NCU05517 (Mitochondrial genome maintenance protein MGM101), Neurospora crassa [Q7S6S2]

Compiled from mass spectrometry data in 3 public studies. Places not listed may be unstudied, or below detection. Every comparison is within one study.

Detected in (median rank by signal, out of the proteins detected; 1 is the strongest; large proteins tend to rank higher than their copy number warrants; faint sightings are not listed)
• conidia	#770 of 3600 (1 study)
• mycelium	#1200 of 3600 (1 study)
• cultured cells	#1300 of 3200 (2 studies, 1300 to 1400)